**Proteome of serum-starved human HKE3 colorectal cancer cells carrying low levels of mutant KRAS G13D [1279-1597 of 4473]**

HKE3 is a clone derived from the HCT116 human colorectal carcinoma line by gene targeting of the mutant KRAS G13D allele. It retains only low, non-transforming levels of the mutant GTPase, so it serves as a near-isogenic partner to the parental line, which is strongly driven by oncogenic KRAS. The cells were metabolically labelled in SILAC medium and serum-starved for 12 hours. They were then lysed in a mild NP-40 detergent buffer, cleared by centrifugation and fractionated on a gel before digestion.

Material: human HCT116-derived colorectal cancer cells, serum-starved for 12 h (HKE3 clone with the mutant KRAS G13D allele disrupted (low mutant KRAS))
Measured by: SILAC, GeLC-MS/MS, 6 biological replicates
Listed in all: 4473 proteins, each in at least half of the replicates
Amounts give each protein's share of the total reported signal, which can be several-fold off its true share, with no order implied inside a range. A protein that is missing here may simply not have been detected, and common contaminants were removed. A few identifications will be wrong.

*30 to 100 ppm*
AARSD1 [Q9BTE6]
ACAD9 [Q9H845]
ACOT9 [Q9Y305]
ACOX1 [Q15067]
ACSL4 [O60488]
ACTN2 [P35609]
ADAR [P55265]
ADI1 [Q9BV57]
ADPRS [Q9NX46]
ADRM1 [Q16186]
AFG3L2 [Q9Y4W6]
AHCYL1 [O43865]
AK3 [Q9UIJ7]
ALCAM [Q13740]
ALDH1B1 [P30837]
AP1M2 [Q9Y6Q5]
AQR [O60306]
ARF5 [P84085]
ARFIP1 [P53367]
ARL3 [P36405]
ARL8A [Q96BM9]
ASS1 [P00966]
ATP5IF1 [Q9UII2]
ATP5MF [P56134]
ATP5MK [Q96IX5]
ATP6V1C1 [P21283]
ATP6V1G1 [O75348]
ATXN10 [Q9UBB4]
B2M [P61769]
BAG3 [O95817]
BLMH [Q13867]
BPTF [Q12830]
BRI3BP [Q8WY22]
BROX [Q5VW32]
BTAF1 [O14981]
CAPRIN1 [Q14444]
CARM1 [Q86X55]
CBX1 [P83916]
CCAR1 [Q8IX12]
CCDC124 [Q96CT7]
CCDC6 [Q16204]
CDC73 [Q6P1J9]
CDH1 [P12830]
CHERP [Q8IWX8]
CHMP4B [Q9H444]
CHPF [Q8IZ52]
CLINT1 [Q14677]
CLPP [Q16740]
CMBL [Q96DG6]
COMT [P21964]
COPG2 [Q9UBF2]
COPS3 [Q9UNS2]
COPS7A [Q9UBW8]
COX6C [P09669]
CSNK1A1 [P48729]
CSNK2A2 [P19784]
CSNK2B [P67870]
CSTF2 [P33240]
CTBP1 [Q13363]
CTR9 [Q6PD62]
CTSA [P10619]
CUL2 [Q13617]
CUL4B [Q13620]
CUTA [O60888]
CYP51A1 [Q16850]
CZIB [Q9NWV4]
DAZAP1 [Q96EP5]
DBNL [Q9UJU6]
DCAF1 [Q9Y4B6]
DEK [P35659]
DENR [O43583]
DFFA [O00273]
DHX16 [O60231]
DLG1 [Q12959]
DNAAF5 [Q86Y56]
DNAJC13 [O75165]
DOCK7 [Q96N67]
DPM1 [O60762]
DTD1 [Q8TEA8]
ECHDC1 [Q9NTX5]
EDF1 [O60869]
EEF1E1 [O43324]
EIF2B1 [Q14232]
ENO3 [P13929]
EP400 [Q96L91]
EPHX1 [P07099]
EPS8L2 [Q9H6S3]
ERG28 [Q9UKR5]
EXOSC2 [Q13868]
EXOSC5 [Q9NQT4]
FAF2 [Q96CS3]
FAM162A [Q96A26]
FAM50A [Q14320]
FARSA [Q9Y285]
FKBP5 [Q13451]
GAA [P10253]
GATB [O75879]
GATD3 [P0DPI2]
GBE1 [Q04446]
GCC2 [Q8IWJ2]
GCLM [P48507]
GLS [O94925]
GMFB [P60983]
GMPPA [Q96IJ6]
GNA11 [P29992]
GNG12 [Q9UBI6]
GNL1 [P36915]
GNPDA1 [P46926]
GPS1 [Q13098]
GTF3C1 [Q12789]
GYS1 [P13807]
HAGH [Q16775]
HDGFL2 [Q7Z4V5]
HEXB [P07686]
HGS [O14964]
HIBADH [P31937]
HINT2 [Q9BX68]
HIP1R [O75146]
HM13 [Q8TCT9]
HMBS [P08397]
HNRNPR [O43390]
HNRNPUL1 [Q9BUJ2]
HSPA4L [O95757]
IDH2 [P48735]
ILKAP [Q9H0C8]
IMUP [Q9GZP8]
IPO11 [Q9UI26]
ISOC1 [Q96CN7]
IST1 [P53990]
ITPR3 [Q14573]
ITPRID2 [P28290]
JPT2 [Q9H910]
KIFBP [Q96EK5]
KMT2D [O14686]
LACTB2 [Q53H82]
LAD1 [O00515]
LAMP2 [P13473]
LAMTOR3 [Q9UHA4]
LBR [Q14739]
LDLR [P01130]
LMAN2 [Q12907]
LSM3 [P62310]
LSM6 [P62312]
LSM8 [O95777]
LSR [Q86X29]
LYPLAL1 [Q5VWZ2]
MAP4K4 [O95819]
MARCKSL1 [P49006]
MBOAT7 [Q96N66]
MCMBP [Q9BTE3]
MDN1 [Q9NU22]
MIX23 [Q4VC31]
MMS19 [Q96T76]
MOB1A/MOB1B [Q9H8S9]
MPST [P25325]
MRFAP1 [Q9Y605]
MRPS2 [Q9Y399]
MRRF [Q96E11]
MTA2 [O94776]
MYBBP1A [Q9BQG0]
MYCBP [Q99417]
MYO15A [Q9UKN7]
MYO18A [Q92614]
MYO5B [Q9ULV0]
NAE1 [Q13564]
NCAPD2 [Q15021]
NCEH1 [Q6PIU2]
NDUFA13 [Q9P0J0]
NDUFA4 [O00483]
NDUFA6 [P56556]
NDUFB10 [O96000]
NDUFB4 [O95168]
NEK9 [Q8TD19]
NENF [Q9UMX5]
NHLRC2 [Q8NBF2]
NIBAN1 [Q9BZQ8]
NLRP2 [Q9NX02]
NOC2L [Q9Y3T9]
NSDHL [Q15738]
NT5C [Q8TCD5]
NT5DC1 [Q5TFE4]
NUDCD1 [Q96RS6]
NUDT2 [P50583]
NUP188 [Q5SRE5]
NXN [Q6DKJ4]
OBSCN [Q5VST9]
OCIAD1 [Q9NX40]
OGFR [Q9NZT2]
OGT [O15294]
OPA1 [O60313]
OPLAH [O14841]
OXSR1 [O95747]
PBDC1 [Q9BVG4]
PCYOX1 [Q9UHG3]
PDCD6 [O75340]
PDE12 [Q6L8Q7]
PDIA5 [Q14554]
PDLIM7 [Q9NR12]
PGM3 [O95394]
PHF5A [Q7RTV0]
PIR [O00625]
PITRM1 [Q5JRX3]
PLPBP [O94903]
PMM2 [O15305]
PMPCA [Q10713]
PMPCB [O75439]
POLDIP2 [Q9Y2S7]
POLE3 [Q9NRF9]
POLR1C [O15160]
POLR2E [P19388]
POMP [Q9Y244]
PPFIBP1 [Q86W92]
PPIL3 [Q9H2H8]
PPP1CB [P62140]
PPP2R2A [P63151]
PPP4C [P60510]
PPP6C [O00743]
PRCC [Q92733]
PRKACA [P17612]
PRPS2 [P11908]
PTPN23 [Q9H3S7]
PTRH2 [Q9Y3E5]
PWP2 [Q15269]
QDPR [P09417]
RAB5A [P20339]
RAC2 [P15153]
RAD23A [P54725]
RBM12 [Q9NTZ6]
RBM39 [Q14498]
RBM4 [Q9BWF3]
RBMX/RBMXL1 [P38159]
RCN2 [Q14257]
REXO2 [Q9Y3B8]
RFC2 [P35250]
RFC3 [P40938]
RHOG [P84095]
RMDN1 [Q96DB5]
RPL26 [P61254]
RPL35A [P18077]
RPL6 [Q02878]
RPRD1A [Q96P16]
RPRD1B [Q9NQG5]
RPS26/RPS26P11 [P62854]
RPS27L [Q71UM5]
RPS29 [P62273]
RRAS [P10301]
RRM2 [P31350]
SCO1 [O75880]
SCRN1 [Q12765]
SDHB [P21912]
SDSL [Q96GA7]
SEC23A [Q15436]
SEC61B [P60468]
SF3B6 [Q9Y3B4]
SKIC8 [Q9GZS3]
SLC25A24 [Q6NUK1]
SLC38A2 [Q96QD8]
SLTM [Q9NWH9]
SMS [P52788]
SNCG [O76070]
SNRNP40 [Q96DI7]
SNRPB2 [P08579]
SNX1 [Q13596]
SNX5 [Q9Y5X3]
SNX9 [Q9Y5X1]
SPCS3 [P61009]
SRP72 [O76094]
SRXN1 [Q9BYN0]
STUB1 [Q9UNE7]
STXBP2 [Q15833]
SUCLA2 [Q9P2R7]
SUCLG1 [P53597]
SULT1A1/SULT1A2 [P50225]
SUMF2 [Q8NBJ7]
SYNE1 [Q8NF91]
TBCB [Q99426]
TBRG4 [Q969Z0]
TECR [Q9NZ01]
THUMPD1 [Q9NXG2]
TIMM13 [Q9Y5L4]
TMCO1 [Q9UM00]
TMED7 [Q9Y3B3]
TMEM167A [Q8TBQ9]
TMSB10 [P63313]
TNKS1BP1 [Q9C0C2]
TOMM20 [Q15388]
TOMM5 [Q8N4H5]
TOR1AIP1 [Q5JTV8]
TRAPPC3 [O43617]
TRIP13 [Q15645]
TRRAP [Q9Y4A5]
TSFM [P43897]
TSNAX [Q99598]
TUBB8/TUBB8B [Q3ZCM7]
TUBGCP6 [Q96RT7]
UBL4A [P11441]
UBLCP1 [Q8WVY7]
UBXN1 [Q04323]
UCHL3 [P15374]
UFL1 [O94874]
UPP1 [Q16831]
UQCRH [P07919]
USP10 [Q14694]
USP15 [Q9Y4E8]
USP24 [Q9UPU5]
USP39 [Q53GS9]
VAMP8 [Q9BV40]
VBP1 [P61758]
VCPIP1 [Q96JH7]
VPS13C [Q709C8]
VPS4B [O75351]
VRK1 [Q99986]
WDR44 [Q5JSH3]
WDR77 [Q9BQA1]
WRNIP1 [Q96S55]
XPO7 [Q9UIA9]
YTHDF2 [Q9Y5A9]
ZC3H15 [Q8WU90]
ZYX [Q15942]